Title: Proteome changes in wild-type mouse embryonic fibroblasts after 3 days of Yamanaka-factor reprogramming (1 to 208 of 1669)

Wild-type mouse embryonic fibroblasts transduced with doxycycline-inducible Oct4, Sox2, Klf4 and c-Myc were compared before doxycycline and as hand-picked early colonies on day 3 of induction. The first phase of reprogramming involves silencing fibroblast genes and a mesenchymal-to-epithelial transition.

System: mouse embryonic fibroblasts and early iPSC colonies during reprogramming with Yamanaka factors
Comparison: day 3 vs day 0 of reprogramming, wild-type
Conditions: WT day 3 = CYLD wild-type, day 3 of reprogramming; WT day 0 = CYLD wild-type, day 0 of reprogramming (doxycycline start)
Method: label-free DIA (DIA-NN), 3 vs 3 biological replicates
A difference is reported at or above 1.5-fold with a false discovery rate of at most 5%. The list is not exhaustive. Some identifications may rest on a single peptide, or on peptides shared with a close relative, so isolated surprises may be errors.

Of 6352 proteins compared, 779 were higher and 890 lower in “WT day 3” than in “WT day 0”.

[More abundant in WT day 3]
Krueppel-like factor 4 (Klf4)	26×, 3/3 agree, q=0.0008
Protein-glutamine gamma-glutamyltransferase 2 (Tgm2)	17×, 3/3 agree, q=0.0008
Transcription factor SOX-2 (Sox2/Sox21)	13×, 3/3 agree, q=0.0005
Annexin A8 (Anxa8)	9.7×, 3/3 agree, q=0.0009
Ubiquitin carboxyl-terminal hydrolase isozyme L1 (Uchl1)	7.3×, 3/3 agree, q=0.005
Keratin, type I cytoskeletal 19 (Krt19)	7.1×, 3/3 agree, q=0.0008
tRNA-specific adenosine deaminase 2 (Adat2)	7.1×, 3/3 agree, q=0.005
Kinesin-like protein KIF7 (Kif7)	6×, 3/3 agree, q=0.009
Caskin-2 (Caskin2)	5.9×, 3/3 agree, q=0.02
Amidophosphoribosyltransferase (Ppat)	5.9×, 3/3 agree, q=0.0004
DNA (cytosine-5)-methyltransferase 3A (Dnmt3a)	5.8×, 3/3 agree, q=0.005
Gamma-glutamyl hydrolase (Ggh)	5.7×, 3/3 agree, q=0.003
Desmoplakin (Dsp)	5.5×, 3/3 agree, q=0.002
Membrane-bound glycerophospholipid O-acyltransferase 1 (Mboat1)	5.4×, 3/3 agree, q=0.003
GrpE protein homolog 2, mitochondrial (Grpel2)	5.3×, 3/3 agree, q=0.02
Inositol-3-phosphate synthase 1 (Isyna1)	5.2×, 3/3 agree, q=0.003
Pyridoxine-5'-phosphate oxidase (Pnpo)	4.8×, 3/3 agree, q=0.001
Protein S100-A16 (S100a16)	4.7×, 3/3 agree, q=0.005
Eukaryotic elongation factor 2 kinase (Eef2k)	4.6×, 3/3 agree, q=0.002
Geranylgeranyl transferase type-2 subunit alpha (Rabggta)	4.5×, 3/3 agree, q=0.02
GTPase Era, mitochondrial (Eral1)	4.4×, 3/3 agree, q=0.009
Aminoacylase-1 (Acy1)	4.4×, 3/3 agree, q=0.003
Fumarylacetoacetase (Fah)	4.4×, 3/3 agree, q=0.002
Alpha-catulin (Ctnnal1)	4.3×, 3/3 agree, q=0.02
NEDD8 ultimate buster 1 (Nub1)	4.3×, 3/3 agree, q=0.0009
Fatty acid-binding protein 5 (Fabp5)	4.1×, 3/3 agree, q=0.03
CDGSH iron-sulfur domain-containing protein 3, mitochondrial (Cisd3)	4.1×, 3/3 agree, q=0.01
Ubiquitin-conjugating enzyme E2 D1 (Ube2d1)	4×, 3/3 agree, q=0.005
Neutral amino acid transporter B(0) (Slc1a5)	4×, 3/3 agree, q=0.001
Carbonyl reductase [NADPH] 3 (Cbr3)	3.9×, 3/3 agree, q=0.01
DNA-directed RNA polymerase III subunit RPC8 (Polr3h)	3.8×, 3/3 agree, q=0.006
Phosphoserine phosphatase (Psph)	3.8×, 3/3 agree, q=0.03
Ataxin-3 (Atxn3)	3.8×, 3/3 agree, q=0.02
Thiosulfate sulfurtransferase (Tst)	3.8×, 3/3 agree, q=0.0008
MICOS complex subunit Mic10 (Micos10)	3.8×, 3/3 agree, q=0.04
Lysine-specific histone demethylase 1B (Kdm1b)	3.7×, 3/3 agree, q=0.002
Serine hydroxymethyltransferase, cytosolic (Shmt1)	3.7×, 3/3 agree, q=0.006
Ubiquitin carboxyl-terminal hydrolase isozyme L3 (Uchl3)	3.6×, 3/3 agree, q=0.05
Thioredoxin reductase 3 (Txnrd3)	3.6×, 3/3 agree, q=0.004
Monocarboxylate transporter 1 (Slc16a1)	3.6×, 3/3 agree, q=0.001
Ribose-5-phosphate isomerase (Rpia)	3.5×, 3/3 agree, q=0.03
Serine/threonine-protein kinase TAO3 (Taok3)	3.4×, 3/3 agree, q=0.001
Peptidyl-prolyl cis-trans isomerase D (Ppid)	3.4×, 3/3 agree, q=0.008
E3 ubiquitin-protein ligase RBX1 (Rbx1)	3.4×, 3/3 agree, q=0.03
Beta-arrestin-1 (Arrb1)	3.4×, 3/3 agree, q=0.002
Thimet oligopeptidase (Thop1)	3.4×, 3/3 agree, q=0.006
N-lysine methyltransferase SETD6 (Setd6)	3.4×, 3/3 agree, q=0.02
Serine/threonine-protein kinase Chk2 (Chek2)	3.4×, 3/3 agree, q=0.008
Proteasome assembly chaperone 4 (Psmg4)	3.4×, 3/3 agree, q=0.02
Inosine-5'-monophosphate dehydrogenase 1 (Impdh1)	3.4×, 3/3 agree, q=0.003
Breast cancer type 1 susceptibility protein homolog (Brca1)	3.3×, 3/3 agree, q=0.01
Superoxide dismutase [Cu-Zn] (Sod1)	3.3×, 3/3 agree, q=0.03
Zinc finger MIZ domain-containing protein 2 (Zmiz2)	3.3×, 3/3 agree, q=0.02
Protein Churchill (Churc1)	3.3×, 3/3 agree, q=0.03
Valine--tRNA ligase, mitochondrial (Vars2)	3.3×, 3/3 agree, q=0.003
C-Maf-inducing protein (Cmip)	3.2×, 3/3 agree, q=0.01
Serine/threonine-protein phosphatase CPPED1 (Cpped1)	3.2×, 3/3 agree, q=0.02
CCA tRNA nucleotidyltransferase 1, mitochondrial (Trnt1)	3.2×, 3/3 agree, q=0.002
Carnosine N-methyltransferase (Carnmt1)	3.1×, 3/3 agree, q=0.01
Tubulin beta-3 chain (Tubb3)	3.1×, 3/3 agree, q=0.002
Protein-lysine N-trimethyltransferase SMYD5 (Smyd5)	3.1×, 3/3 agree, q=0.02
Protein SET (Set)	3.1×, 3/3 agree, q=0.002
N-terminal Xaa-Pro-Lys N-methyltransferase 1 (Ntmt1)	3.1×, 3/3 agree, q=0.02
Mitochondrial import inner membrane translocase subunit Tim21 (Timm21)	3.1×, 3/3 agree, q=0.008
Large ribosomal subunit protein uL23m (Mrpl23)	3.1×, 3/3 agree, q=0.009
Uncharacterized protein CXorf38 homolog (Q8C5K5)	3.1×, 3/3 agree, q=0.04
Vesicle transport through interaction with t-SNAREs homolog 1A (Vti1a)	3.1×, 3/3 agree, q=0.04
Isochorismatase domain-containing protein 1 (Isoc1)	3.1×, 3/3 agree, q=0.02
Branched-chain-amino-acid aminotransferase, cytosolic (Bcat1)	3×, 3/3 agree, q=0.02
Aminopeptidase N (Anpep)	3×, 3/3 agree, q=0.003
CYFIP-related Rac1 interactor B (Cyrib)	3×, 3/3 agree, q=0.03
Phosphomevalonate kinase (Pmvk)	3×, 3/3 agree, q=0.008

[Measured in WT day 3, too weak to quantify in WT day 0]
L-threonine 3-dehydrogenase, mitochondrial (Tdh)	3/3 replicates
Aldehyde dehydrogenase, dimeric NADP-preferring (Aldh3a1)	3/3 replicates
Cytochrome P450, family 4, subfamily f, polypeptide 39 (Cyp4f39)	3/3 replicates
Dihydropyrimidinase-related protein 5 (Dpysl5)	3/3 replicates
Podocalyxin (Podxl)	3/3 replicates
von Willebrand factor A domain-containing protein 1 (Vwa1)	3/3 replicates
4-hydroxyphenylpyruvate dioxygenase-like protein (Hpdl)	3/3 replicates
Cadherin-1 (Cdh1)	3/3 replicates
Galectin-7 (Lgals7)	3/3 replicates
F-box only protein 50 (Nccrp1)	3/3 replicates
Cell adhesion molecule 3 (Cadm3)	3/3 replicates
B box and SPRY domain-containing protein (Bspry)	3/3 replicates
Band 4.1-like protein 5 (Epb41l5)	3/3 replicates
Ephexin-1 (Ngef)	3/3 replicates
Rho-related GTP-binding protein RhoF (Rhof)	3/3 replicates
Myc proto-oncogene protein (Myc)	3/3 replicates
Ribonuclease P protein subunit p38 (Rpp38)	3/3 replicates
PGAP2-interacting protein (Cwh43)	3/3 replicates
ArfGAP with dual PH domains 1 (Adap1)	3/3 replicates
RNA-binding protein Nova-2 (Nova2)	3/3 replicates
6-phosphofructo-2-kinase/fructose-2,6-bisphosphatase 4 (Pfkfb4)	3/3 replicates
Ladinin-1 (Lad1)	3/3 replicates
DNA-directed RNA polymerase III subunit RPC7 (Polr3g)	3/3 replicates
Ketimine reductase mu-crystallin (Crym)	3/3 replicates
Retrotransposon-like protein 1 (Rtl1)	3/3 replicates
Phosphatidylinositol 3,4,5-trisphosphate-dependent Rac exchanger 1 protein (Prex1)	3/3 replicates
DNA-directed RNA polymerase III subunit RPC6 (Polr3f)	3/3 replicates
Keratin, type I cytoskeletal 18 (Krt18/Krt19)	3/3 replicates
Apoptosis-associated speck-like protein containing a CARD (Pycard)	3/3 replicates
Transcription factor SOX-21 (Sox21)	3/3 replicates
Carboxypeptidase M (Cpm)	3/3 replicates
Neurobeachin-like protein 2 (Nbeal2)	3/3 replicates
5-hydroxyisourate hydrolase (Urah)	3/3 replicates
ATP-dependent translocase ABCB1 (Abcb1a)	3/3 replicates
Protein FAM83G (Fam83g)	3/3 replicates
SWI/SNF-related matrix-associated actin-dependent regulator of chromatin subfamily A member 2 (Smarca2)	3/3 replicates
Adhesion G-protein coupled receptor G1 (Adgrg1)	3/3 replicates
Carbohydrate sulfotransferase (Chst13)	3/3 replicates
Cell adhesion molecule CEACAM1 (Ceacam1)	3/3 replicates
2-oxoglutarate and iron-dependent oxygenase domain-containing protein 3 (Ogfod3)	3/3 replicates
Group XIIA secretory phospholipase A2 (Pla2g12a)	3/3 replicates
UDP-glucuronosyltransferase (Ugt1a6b)	3/3 replicates
Tuftelin (Tuft1)	3/3 replicates
Patatin-like phospholipase domain-containing protein 2 (Pnpla2)	3/3 replicates
Single Ig IL-1-related receptor (Sigirr)	3/3 replicates
Semaphorin-4B (Sema4b)	3/3 replicates
Transmembrane channel-like protein 8 (Tmc8)	3/3 replicates
Cadherin EGF LAG seven-pass G-type receptor 1 (Celsr1)	3/3 replicates
Protein THEM6 (Them6)	3/3 replicates
Nicotinamide/nicotinic acid mononucleotide adenylyltransferase 3 (Nmnat3)	3/3 replicates
Carbohydrate deacetylase (Ydjc)	3/3 replicates
GDP-fucose transporter 1 (Slc35c1)	3/3 replicates
POU domain, class 4, transcription factor 2 (Pou4f2)	3/3 replicates
Tetraspanin-15 (Tspan15)	3/3 replicates
Gamma-glutamylaminecyclotransferase (Ggact)	3/3 replicates
Probable inactive tRNA-specific adenosine deaminase-like protein 3 (Adat3)	3/3 replicates
NACHT, LRR and PYD domains-containing protein 10 (Nlrp10)	3/3 replicates
Serine/threonine-protein kinase 35 (Stk35)	3/3 replicates
Teneurin-4 (Tenm4)	3/3 replicates
Glycosyltransferase 1 domain-containing protein 1 (Glt1d1)	3/3 replicates
Epithelial cell adhesion molecule (Epcam)	3/3 replicates
Rotatin (Rttn)	3/3 replicates
Neuronal pentraxin-1 (Nptx1)	3/3 replicates

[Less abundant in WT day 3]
CCN family member 2 (Ccn2)	38×, 2/2 agree, q=0.0004
Thrombospondin-1 (Thbs1)	23×, 3/3 agree, q=0.0002
Fibulin-2 (Fbln2)	20×, 3/3 agree, q=0.003
Plasminogen activator inhibitor 1 (Serpine1)	20×, 3/3 agree, q=0.0008
CCN family member 1 (Ccn1)	18×, 3/3 agree, q=0.0002
Tissue factor (F3)	18×, 3/3 agree, q=0.0008
Caveolae-associated protein 2 (Cavin2)	16×, 3/3 agree, q=0.0004
Protein-lysine 6-oxidase (Lox)	15×, 3/3 agree, q=0.0004
Leiomodin-1 (Lmod1)	11×, 3/3 agree, q=0.0008
Matrix-remodeling-associated protein 7 (Mxra7)	10×, 2/2 agree, q=0.04
Fibronectin (Fn1)	9.9×, 3/3 agree, q=0.004
Actin, alpha skeletal muscle (Acta1)	9.1×, 3/3 agree, q=0.004
Collagen alpha-1(XII) chain (Col12a1)	9.1×, 3/3 agree, q=0.0008
Cytochrome c oxidase subunit 3 (mt-Co3)	8.9×, 2/2 agree, q=0.003
Proteinase-activated receptor 1 (F2r)	8.7×, 3/3 agree, q=0.0008
Myosin regulatory light polypeptide 9 (Myl9)	8.5×, 3/3 agree, q=0.0005
Zinc finger protein 62 (Zfp62)	8.4×, 3/3 agree, q=0.003
Dolichyl-diphosphooligosaccharide--protein glycosyltransferase subunit KCP2 (Krtcap2)	8.3×, 2/2 agree, q=0.02
Protein KRBA1 (Krba1)	8×, 2/2 agree, q=0.002
Calponin-1 (Cnn1)	7.6×, 3/3 agree, q=0.0004
EMILIN-1 (Emilin1)	7.5×, 3/3 agree, q=0.02
Podoplanin (Pdpn)	7.4×, 3/3 agree, q=0.002
High mobility group protein HMGI-C (Hmga2)	7.3×, 3/3 agree, q=0.0006
Prostaglandin G/H synthase 2 (Ptgs2)	7.2×, 3/3 agree, q=0.0007
Protein delta homolog 1 (Dlk1)	7.1×, 3/3 agree, q=0.004
Collagen alpha-1(V) chain (Col5a1)	7×, 3/3 agree, q=0.002
NADH dehydrogenase [ubiquinone] iron-sulfur protein 5 (Ndufs5)	7×, 3/3 agree, q=0.01
High mobility group nucleosome-binding domain-containing protein 5 (Hmgn5)	7×, 2/2 agree, q=0.004
Beta-sarcoglycan (Sgcb)	6.8×, 3/3 agree, q=0.002
Insulin-like growth factor-binding protein 7 (Igfbp7)	6.8×, 3/3 agree, q=0.002
Gremlin-1 (Grem1/Grem2)	6.7×, 3/3 agree, q=0.006
Palladin (Palld)	6.6×, 3/3 agree, q=0.001
Collagen alpha-1(I) chain (Col1a1)	6.5×, 3/3 agree, q=0.0008
Tenascin (Tnc)	6.4×, 3/3 agree, q=0.0004
Calcium-activated chloride channel regulator 3A-1 (Clca3a1)	6.3×, 2/2 agree, q=0.009
Four and a half LIM domains protein 1 (Fhl1)	6.2×, 3/3 agree, q=0.003
Transgelin (Tagln)	6.1×, 3/3 agree, q=0.009
Complement C4-B (C4b)	6.1×, 3/3 agree, q=0.005
Calponin-2 (Cnn2)	6.1×, 3/3 agree, q=0.0005
Pleckstrin homology-like domain family B member 2 (Phldb2)	6.1×, 3/3 agree, q=0.0004
Urokinase-type plasminogen activator (Plau)	6×, 3/3 agree, q=0.03
EGF-containing fibulin-like extracellular matrix protein 2 (Efemp2)	6×, 3/3 agree, q=0.01
Four and a half LIM domains protein 2 (Fhl2)	6×, 3/3 agree, q=0.0005
BTB/POZ domain-containing adapter for CUL3-mediated RhoA degradation protein 2 (Tnfaip1)	5.9×, 3/3 agree, q=0.01
Serine protease 23 (Prss23)	5.8×, 2/2 agree, q=0.01
Filamin A-interacting protein 1-like (Filip1l)	5.8×, 3/3 agree, q=0.0004
Cytokine receptor-like factor 1 (Crlf1)	5.8×, 3/3 agree, q=0.0005
Myosin regulatory light chain 12B (Myl12b)	5.8×, 3/3 agree, q=0.0005
Collagen alpha-2(I) chain (Col1a2)	5.8×, 3/3 agree, q=0.002
Beta-1,3-galactosyl-O-glycosyl-glycoprotein beta-1,6-N-acetylglucosaminyltransferase (Gcnt1)	5.7×, 3/3 agree, q=0.002
Sodium/potassium-transporting ATPase subunit beta-1 (Atp1b1)	5.7×, 3/3 agree, q=0.0008
Transforming growth factor beta-1-induced transcript 1 protein (Tgfb1i1)	5.7×, 3/3 agree, q=0.003
Caldesmon 1 (Cald1)	5.6×, 3/3 agree, q=0.0004
Thy-1 membrane glycoprotein (Thy1)	5.6×, 3/3 agree, q=0.001
Nexilin (Nexn)	5.5×, 3/3 agree, q=0.0008
Peroxiredoxin-like 2C (Prxl2c)	5.5×, 3/3 agree, q=0.002
Leucine-rich repeat transmembrane protein FLRT2 (Flrt2)	5.5×, 2/2 agree, q=0.006
LIM domain only 7 (Lmo7)	5.4×, 3/3 agree, q=0.0008
CD44 antigen (Cd44)	5.4×, 3/3 agree, q=0.02
Sorbin and SH3 domain-containing protein 1 (Sorbs1)	5.4×, 3/3 agree, q=0.0005
Protocadherin Fat 3 (Fat3)	5.4×, 2/2 agree, q=0.01
Phospholipid phosphatase 1 (Plpp1)	5.3×, 3/3 agree, q=0.002
Lysyl oxidase homolog 3 (Loxl3)	5.3×, 3/3 agree, q=0.002
Cytochrome c oxidase subunit 1 (Mtco1)	5.3×, 2/2 agree, q=0.008
Chondroitin sulfate proteoglycan 4 (Cspg4)	5.2×, 3/3 agree, q=0.002
Transforming growth factor beta-3 proprotein (Tgfb3)	5.2×, 2/2 agree, q=0.004
Polypeptide N-acetylgalactosaminyltransferase 17 (Galnt17)	5.1×, 2/2 agree, q=0.007
Vascular cell adhesion protein 1 (Vcam1)	5.1×, 3/3 agree, q=0.005
CD63 antigen (Cd63)	5.1×, 3/3 agree, q=0.01
Sterol O-acyltransferase 1 (Soat1)	5×, 3/3 agree, q=0.001
Extracellular matrix protein 1 (Ecm1)	5×, 3/3 agree, q=0.001
Protocadherin gamma subfamily A, 7 (Pcdhga10)	5×, 3/3 agree, q=0.0007
SH3 domain-containing protein 21 (Sh3d21)	4.9×, 3/3 agree, q=0.05

Klf4 and Sox2 rise strongly, mostly reflecting the induced transgenes. Epithelial proteins such as E-cadherin, EpCAM, podocalyxin and galectin-7 are detected only in the colonies. TGF-β and serum-response targets (CCN2, thrombospondin-1, PAI-1, CCN1, lysyl oxidase), smooth-muscle-type contractile proteins and ZEB1/2 fall, marking loss of fibroblast identity.